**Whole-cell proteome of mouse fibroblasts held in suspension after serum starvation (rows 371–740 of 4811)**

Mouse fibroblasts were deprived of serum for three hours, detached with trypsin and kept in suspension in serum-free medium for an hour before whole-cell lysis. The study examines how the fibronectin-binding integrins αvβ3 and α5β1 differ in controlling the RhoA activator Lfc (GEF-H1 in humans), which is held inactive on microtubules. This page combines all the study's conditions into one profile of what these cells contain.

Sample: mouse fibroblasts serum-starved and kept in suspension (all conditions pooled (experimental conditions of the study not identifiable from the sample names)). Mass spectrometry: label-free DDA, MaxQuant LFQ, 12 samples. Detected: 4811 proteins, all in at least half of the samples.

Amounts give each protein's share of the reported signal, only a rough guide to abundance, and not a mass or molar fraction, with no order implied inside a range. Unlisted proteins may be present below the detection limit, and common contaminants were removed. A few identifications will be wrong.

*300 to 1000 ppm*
ATP-binding cassette sub-family E member 1 (Abce1); Very long-chain specific acyl-CoA dehydrogenase, mitochondrial (Acadvl); Acetyl-CoA acetyltransferase, cytosolic (Acat2); Adenylosuccinate lyase (Adsl); Apoptosis-inducing factor 1, mitochondrial (Aifm1); Adenylate kinase 2, mitochondrial (Ak2); THO complex subunit 4 (Alyref/Alyref2); Acidic leucine-rich nuclear phosphoprotein 32 family member A (Anp32a); Acidic leucine-rich nuclear phosphoprotein 32 family member B (Anp32b); Annexin A3 (Anxa3); Annexin A6 (Anxa6); AP-2 complex subunit alpha-2 (Ap2a2); AP-2 complex subunit beta (Ap2b1); Apoptosis inhibitor 5 (Api5); Adenine phosphoribosyltransferase (Aprt); Asparagine synthetase [glutamine-hydrolyzing] (Asns); ATPase family AAA domain-containing protein 2 (Atad2); Atlastin-3 (Atl3); ATP synthase F(1) complex subunit gamma, mitochondrial (Atp5f1c); ATP synthase F(1) complex subunit delta, mitochondrial (Atp5f1d); Barrier-to-autointegration factor (Banf1); Tyrosine-protein kinase BAZ1B (Baz1b); Bcl-2-associated transcription factor 1 (Bclaf1); Transcription factor BTF3 (Btf3); Mitotic checkpoint protein BUB3 (Bub3); Calcyclin-binding protein (Cacybp); Macrophage-capping protein (Capg); F-actin-capping protein subunit beta (Capzb); Caveolae-associated protein 1 (Cavin1).
Chromobox protein homolog 3 (Cbx3); Chromobox protein homolog 5 (Cbx5); Cell division cycle 5-like protein (Cdc5l); Cyclin-dependent kinase 1 (Cdk1); Cytoskeleton-associated protein 5 (Ckap5); Chloride intracellular channel protein 1 (Clic1); Chloride intracellular channel protein 4 (Clic4); Coatomer subunit beta' (Copb2); Coatomer subunit gamma-1 (Copg1); Catenin alpha-1 (Ctnna1); CTP synthase 1 (Ctps1); Cytochrome c, somatic (Cycs); Aspartate--tRNA ligase, cytoplasmic (Dars1); DAZ-associated protein 1 (Dazap1); DNA damage-binding protein 1 (Ddb1); ATP-dependent RNA helicase DDX1 (Ddx1); ATP-dependent RNA helicase DDX39A (Ddx39a); Probable ATP-dependent RNA helicase DDX6 (Ddx6); Protein DEK (Dek); H/ACA ribonucleoprotein complex subunit DKC1 (Dkc1); Dihydrolipoyllysine-residue acetyltransferase component of pyruvate dehydrogenase complex, mitochondrial (Dlat); Dihydrolipoyl dehydrogenase, mitochondrial (Dld); DnaJ homolog subfamily A member 1 (Dnaja1); DnaJ homolog subfamily A member 2 (Dnaja2); Dynamin-1-like protein (Dnm1l); Deoxyuridine 5'-triphosphate nucleotidohydrolase (Dut); Dynein light chain 1, cytoplasmic (Dynll1); Proteasome adapter and scaffold protein ECM29 (Ecpas); Enhancer of mRNA-decapping protein 4 (Edc4).
EH domain-containing protein 1 (Ehd1); Eukaryotic translation initiation factor 1 (Eif1/Eif1b); Eukaryotic translation initiation factor 2 subunit 1 (Eif2s1); Eukaryotic translation initiation factor 2 subunit 2 (Eif2s2); Eukaryotic translation initiation factor 3 subunit D (Eif3d); Eukaryotic translation initiation factor 3 subunit E (Eif3e); Eukaryotic translation initiation factor 3 subunit F (Eif3f); Eukaryotic translation initiation factor 3 subunit G (Eif3g); Eukaryotic translation initiation factor 3 subunit I (Eif3i); Eukaryotic translation initiation factor 3 subunit J-B (Eif3j2/Eif3j1); Eukaryotic translation initiation factor 3 subunit L (Eif3l); Eukaryotic translation initiation factor 3 subunit M (Eif3m); Eukaryotic translation initiation factor 4H (Eif4h); Eukaryotic translation initiation factor 6 (Eif6); Elongin-B (Elob); S-formylglutathione hydrolase (Esd); rRNA 2'-O-methyltransferase fibrillarin (Fbl); Farnesyl pyrophosphate synthase (Fdps); Fumarate hydratase, mitochondrial (Fh); Peptidyl-prolyl cis-trans isomerase FKBP10 (Fkbp10); Far upstream element-binding protein 1 (Fubp1); RNA-binding protein FUS (Fus); Glucose-6-phosphate 1-dehydrogenase X (G6pdx); Golgi apparatus protein 1 (Glg1); Lactoylglutathione lyase (Glo1); GMP synthase [glutamine-hydrolyzing] (Gmps); Guanine nucleotide-binding protein G(I)/G(S)/G(T) subunit beta-2 (Gnb2); Glycerol-3-phosphate dehydrogenase, mitochondrial (Gpd2); Eukaryotic peptide chain release factor GTP-binding subunit ERF3A (Gspt1).
Histone H3.3C (H3-5/H3-3a); Histone H3.1 (H3c1); Hydroxyacyl-coenzyme A dehydrogenase, mitochondrial (Hadh); Host cell factor 1 (Hcfc1); Histone deacetylase 1 (Hdac1); Hepatoma-derived growth factor (Hdgf); HEAT repeat-containing protein 1 (Heatr1); Hexokinase-1 (Hk1); Non-histone chromosomal protein HMG-17 (Hmgn2); Heterogeneous nuclear ribonucleoprotein A0 (Hnrnpa0); Heterogeneous nuclear ribonucleoprotein U-like protein 2 (Hnrnpul2); Isoleucine--tRNA ligase, cytoplasmic (Iars1); Isocitrate dehydrogenase [NAD] subunit alpha, mitochondrial (Idh3a); Interleukin enhancer-binding factor 2 (Ilf2); MICOS complex subunit Mic60 (Immt); Importin-7 (Ipo7); Importin-9 (Ipo9); KH domain-containing, RNA-binding, signal transduction-associated protein 1 (Khdrbs1); Importin subunit alpha-1 (Kpna2); Kinectin (Ktn1); Cytosol aminopeptidase (Lap3); Galectin-3 (Lgals3); DNA ligase 1 (Lig1); LIM domain and actin-binding protein 1 (Lima1); Lamin-B2 (Lmnb2); Lon protease homolog, mitochondrial (Lonp1); Prolow-density lipoprotein receptor-related protein 1 (Lrp1); Luc7-like protein 3 (Luc7l3); Core histone macro-H2A.1 (Macroh2a1).
Methionine--tRNA ligase, cytoplasmic (Mars1); Malate dehydrogenase, cytoplasmic (Mdh1); Metastasis-associated protein MTA2 (Mta2); Cytochrome c oxidase subunit 2 (Mtco2); C-1-tetrahydrofolate synthase, cytoplasmic (Mthfd1); Monofunctional C1-tetrahydrofolate synthase, mitochondrial (Mthfd1l); Myelin expression factor 2 (Myef2); Unconventional myosin-Ic (Myo1c); N-alpha-acetyltransferase 15, NatA auxiliary subunit (Naa15); Nascent polypeptide-associated complex subunit alpha (Naca); Asparagine--tRNA ligase, cytoplasmic (Nars1); Condensin complex subunit 1 (Ncapd2); Condensin complex subunit 2 (Ncaph); NADH-ubiquinone oxidoreductase 75 kDa subunit, mitochondrial (Ndufs1); E3 ubiquitin-protein ligase NEDD4 (Nedd4); Nucleoside diphosphate kinase A (Nme1); Nucleolar and coiled-body phosphoprotein 1 (Nolc1); 28S rRNA (cytosine-C(5))-methyltransferase (Nop2); NSFL1 cofactor p47 (Nsfl1c); RNA cytosine C(5)-methyltransferase NSUN2 (Nsun2); Nuclear migration protein nudC (Nudc); Nuclear pore complex protein Nup155 (Nup155); Nucleoporin 205 (Nup205); Nuclear pore complex protein Nup93 (Nup93); Nuclear pore complex protein Nup98-Nup96 (Nup98); Ornithine aminotransferase, mitochondrial (Oat); 2-oxoglutarate dehydrogenase complex component E1 (Ogdh); Succinyl-CoA:3-ketoacid coenzyme A transferase 1, mitochondrial (Oxct1); Prolyl 4-hydroxylase subunit alpha-1 (P4ha1).
Poly [ADP-ribose] polymerase 1 (Parp1); Protein mono-ADP-ribosyltransferase PARP12 (Parp12); Protein RRP5 homolog (Pdcd11); Programmed cell death 6-interacting protein (Pdcd6ip); Pyruvate dehydrogenase E1 component subunit alpha, somatic form, mitochondrial (Pdha1); Pyruvate dehydrogenase E1 component subunit beta, mitochondrial (Pdhb); Sister chromatid cohesion protein PDS5 homolog B (Pds5b); Phosphoribosylformylglycinamidine synthase (Pfas); ATP-dependent 6-phosphofructokinase, liver type (Pfkl); Presequence protease, mitochondrial (Pitrm1); NADPH--cytochrome P450 reductase (Por); Inorganic pyrophosphatase (Ppa1); Peptidyl-prolyl cis-trans isomerase D (Ppid); Serine/threonine-protein phosphatase 2A catalytic subunit alpha isoform (Ppp2ca); Thioredoxin-dependent peroxide reductase, mitochondrial (Prdx3); Peroxiredoxin-5, mitochondrial (Prdx5); Peroxiredoxin-6 (Prdx6); Prolyl endopeptidase (Prep); Glucosidase 2 subunit beta (Prkcsh); PC4 and SFRS1-interacting protein (Psip1); Proteasome subunit alpha type-1 (Psma1); Proteasome subunit alpha type-4 (Psma4); Proteasome subunit alpha type-5 (Psma5); Proteasome subunit alpha type-6 (Psma6); Proteasome subunit alpha type-7 (Psma7); Proteasome subunit beta type-1 (Psmb1); Proteasome subunit beta type-6 (Psmb6); 26S proteasome regulatory subunit 4 (Psmc1); 26S proteasome regulatory subunit 7 (Psmc2).
26S proteasome regulatory subunit 6A (Psmc3); 26S proteasome regulatory subunit 6B (Psmc4); 26S proteasome regulatory subunit 8 (Psmc5); 26S proteasome regulatory subunit 10B (Psmc6); 26S proteasome non-ATPase regulatory subunit 13 (Psmd13); 26S proteasome non-ATPase regulatory subunit 14 (Psmd14); 26S proteasome non-ATPase regulatory subunit 3 (Psmd3); 26S proteasome non-ATPase regulatory subunit 6 (Psmd6); Proteasome activator complex subunit 1 (Psme1); Prostaglandin E synthase 3 (Ptges3); Glutamine--tRNA ligase (Qars1); small monomeric GTPase (Rab1a); RNA-binding protein Raly (Raly); Ran GTPase-activating protein 1 (Rangap1); Ribonucleoprotein PTB-binding 1 (Raver1); Histone-binding protein RBBP4 (Rbbp4); RNA-binding protein 14 (Rbm14); Protein RCC2 (Rcc2); Large ribosomal subunit protein uL13 (Rpl13a); Large ribosomal subunit protein eL14 (Rpl14); Large ribosomal subunit protein eL31 (Rpl31); Large ribosomal subunit protein eL32 (Rpl32); Large ribosomal subunit protein eL34 (Rpl34); Large ribosomal subunit protein uL29 (Rpl35); Large ribosomal subunit protein eL42 (Rpl36a); Dolichyl-diphosphooligosaccharide--protein glycosyltransferase subunit 2 (Rpn2); Rps10; Small ribosomal subunit protein uS8 (Rps15a); Small ribosomal subunit protein eS24 (Rps24).
Small ribosomal subunit protein eS25 (Rps25); Small ribosomal subunit protein eS26 (Rps26); Small ribosomal subunit protein eS27-like (Rps27l); Small ribosomal subunit protein eS28 (Rps28); Ribonucleoside-diphosphate reductase large subunit (Rrm1); RNA-splicing ligase RtcB homolog (Rtcb); Reticulon-4 (Rtn4); RuvB-like 2 (Ruvbl2); Protein S100-A11 (S100a11); Scaffold attachment factor B1 (Safb); Deoxynucleoside triphosphate triphosphohydrolase SAMHD1 (Samhd1); Serine--tRNA ligase, cytoplasmic (Sars1); Succinate dehydrogenase [ubiquinone] flavoprotein subunit, mitochondrial (Sdha); Protein transport protein Sec23B (Sec23b); Protein transport protein Sec31A (Sec31a); Protein transport protein Sec61 subunit alpha isoform 1 (Sec61a1); Septin-11 (Septin11); Septin-2 (Septin2); Septin (Septin7); Splicing factor 1 (Sf1); Splicing factor 3A subunit 1 (Sf3a1); Splicing factor 3A subunit 3 (Sf3a3); SWI/SNF-related matrix-associated actin-dependent regulator of chromatin subfamily A member 5 (Smarca5); SWI/SNF complex subunit SMARCC1 (Smarcc1); Structural maintenance of chromosomes protein 1A (Smc1a); Structural maintenance of chromosomes protein 2 (Smc2); Structural maintenance of chromosomes protein 3 (Smc3); Structural maintenance of chromosomes protein 4 (Smc4); Structural maintenance of chromosomes flexible hinge domain-containing protein 1 (Smchd1).
U1 small nuclear ribonucleoprotein 70 kDa (Snrnp70); Small nuclear ribonucleoprotein Sm D1 (Snrpd1); Small nuclear ribonucleoprotein Sm D2 (Snrpd2); NHP2-like protein 1 (Snu13); Spermidine synthase (Srm); Serine/arginine-rich splicing factor 6 (Srsf6); Serine/arginine-rich splicing factor 7 (Srsf7); FACT complex subunit SSRP1 (Ssrp1); FACT complex subunit SPT16 (Supt16h); Thyroid hormone receptor-associated protein 3 (Thrap3); DNA topoisomerase 1 (Top1); Tripeptidyl-peptidase 2 (Tpp2); Translationally-controlled tumor protein (Tpt1); Heat shock protein 75 kDa, mitochondrial (Trap1); Tubulin--tyrosine ligase-like protein 12 (Ttll12); Thioredoxin domain-containing protein 5 (Txndc5); Thioredoxin reductase 1, cytoplasmic (Txnrd1); SUMO-activating enzyme subunit 2 (Uba2); Ubiquitin-associated protein 2-like (Ubap2l); SUMO-conjugating enzyme UBC9 (Ube2i); Ubiquitin-conjugating enzyme E2 N (Ube2n); UDP-glucose 6-dehydrogenase (Ugdh); Regulator of nonsense transcripts 1 (Upf1); Cytochrome b-c1 complex subunit Rieske, mitochondrial (Uqcrfs1); Ubiquitin carboxyl-terminal hydrolase 5 (Usp5); Vesicle-associated membrane protein-associated protein A (Vapa); Non-selective voltage-gated ion channel VDAC2 (Vdac2); WD repeat-containing protein 1 (Wdr1); BUB3-interacting and GLEBS motif-containing protein ZNF207 (Znf207).

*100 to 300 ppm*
ATP-binding cassette sub-family F member 2 (Abcf2); 3-ketoacyl-CoA thiolase A, peroxisomal (Acaa1a); Apoptotic chromatin condensation inducer in the nucleus (Acin1); Medium-chain acyl-CoA ligase ACSF2, mitochondrial (Acsf2); Actin, cytoplasmic 1 (Actb); Alpha-centractin (Actr1a); Actin-related protein 2 (Actr2); Alcohol dehydrogenase class-3 (Adh5); Aminoacyl tRNA synthase complex-interacting multifunctional protein 1 (Aimp1); Aminoacyl tRNA synthase complex-interacting multifunctional protein 2 (Aimp2); A-kinase anchor protein 12 (Akap12); Aldo-keto reductase family 1 member A1 (Akr1a1); AP-2 complex subunit mu (Ap2m1); DNA repair nuclease/redox regulator APEX1 (Apex1); Actin-related protein 2/3 complex subunit 1B (Arpc1b); ATP synthase peripheral stalk subunit b, mitochondrial (Atp5pb); ATP synthase peripheral stalk subunit F6, mitochondrial (Atp5pf); F-actin-capping protein subunit alpha-1 (Capza1); Cell division cycle and apoptosis regulator protein 1 (Ccar1); Hsp90 co-chaperone Cdc37 (Cdc37); Cell division control protein 42 homolog (Cdc42); Calponin-3 (Cnn3); Coronin-1C (Coro1c); Cold shock domain-containing protein E1 (Csde1); Casein kinase II subunit alpha (Csnk2a1); Cystatin-B (Cstb); Cathepsin B (Ctsb); Cathepsin D (Ctsd).
Src substrate cortactin (Cttn); ATP-dependent RNA helicase DDX18 (Ddx18); Probable ATP-dependent RNA helicase DDX46 (Ddx46); Exosome complex exonuclease RRP44 (Dis3); Dihydrolipoyllysine-residue succinyltransferase component of 2-oxoglutarate dehydrogenase complex, mitochondrial (Dlst); Protein dpy-30 homolog (Dpy30); Destrin (Dstn); Eukaryotic translation initiation factor 3 subunit H (Eif3h); Eukaryotic translation initiation factor 4 gamma 2 (Eif4g2); Eukaryotic translation initiation factor 5B (Eif5b); Electron transfer flavoprotein subunit beta (Etfb); Constitutive coactivator of PPAR-gamma-like protein 1 (FAM120A); Phenylalanine--tRNA ligase alpha subunit (Farsa); Flap endonuclease 1 (Fen1); Far upstream element (FUSE) binding protein 3 (Fubp3); Ras GTPase-activating protein-binding protein 2 (G3bp2); Guanine nucleotide-binding protein G(i) subunit alpha-2 (Gnai2); Glutathione S-transferase Mu 1 (Gstm1); Glutathione S-transferase omega-1 (Gsto1); General transcription factor II-I (Gtf2i); GTP-binding protein 4 (Gtpbp4); Trifunctional enzyme subunit beta, mitochondrial (Hadhb); Adenosine 5'-monophosphoramidase HINT1 (Hint1); High mobility group protein HMG-I/HMG-Y (Hmga1); Heterogeneous nuclear ribonucleoprotein D-like (Hnrnpdl); Heterogeneous nuclear ribonucleoprotein L-like (Hnrnpll); Heat shock protein beta-1 (Hspb1); Isocitrate dehydrogenase (Idh3b).
Mitogen-activated protein kinase 1 (Mapk1); Microtubule-associated protein RP/EB family member 1 (Mapre1); Methionine aminopeptidase 2 (Metap2); Large ribosomal subunit protein bL12m (Mrpl12); Protein LYRIC (Mtdh); RNA cytidine acetyltransferase (Nat10); Glycylpeptide N-tetradecanoyltransferase 1 (Nmt1); Puromycin-sensitive aminopeptidase (Npepps); Obg-like ATPase 1 (Ola1); Parkinson disease protein 7 homolog (Park7); Plastin-3 (Pls3); DNA-directed RNA polymerase II subunit RPB1 (Polr2a); Pre-mRNA-processing factor 6 (Prpf6); Protein PRRC2C (Prrc2c); Proteasome subunit beta type-5 (Psmb5); 26S proteasome non-ATPase regulatory subunit 12 (Psmd12); 26S proteasome non-ATPase regulatory subunit 7 (Psmd7); Peptidyl-tRNA hydrolase 2, mitochondrial (Ptrh2); Ras-related protein Rab-11B (Rab11b/Rab11a); Ras-related protein Rab-14 (Rab14); Ras-related protein Rab-7a (Rab7a); UV excision repair protein RAD23 homolog B (Rad23b); Radixin (Rdx); Transforming protein RhoA (Rhoa); SUMO-activating enzyme subunit 1 (Sae1); SAP domain-containing ribonucleoprotein (Sarnp); Septin-9 (Septin9); Serpin B6 (Serpinb6).
Splicing factor 3A subunit 2 (Sf3a2); U1 small nuclear ribonucleoprotein A (Snrpa); Small nuclear ribonucleoprotein Sm D3 (Snrpd3); Signal recognition particle receptor subunit alpha (Srpra); Serrate RNA effector molecule homolog (Srrt); Stathmin (Stmn1); Serine-threonine kinase receptor-associated protein (Strap); Transaldolase (Taldo1); Treacle protein (Tcof1); Thimet oligopeptidase (Thop1); Mitochondrial import receptor subunit TOM22 homolog (Tomm22); Mitochondrial import receptor subunit TOM70 (Tomm70); Transformer-2 protein homolog beta (Tra2b); Tubulin beta-6 chain (Tubb6); Splicing factor U2AF 35 kDa subunit (U2af1); Ubiquitin-conjugating enzyme E2 L3 (Ube2l3); Ubiquilin-2 (Ubqln2); UBX domain-containing protein 1 (Ubxn1); E3 ubiquitin-protein ligase UHRF1 (Uhrf1); Small subunit processome component 20 homolog (Utp20); Non-selective voltage-gated ion channel VDAC3 (Vdac3); Vacuolar protein sorting-associated protein 35 (Vps35); Exportin-5 (Xpo5); 5'-3' exoribonuclease 2 (Xrn2); Zyxin (Zyx).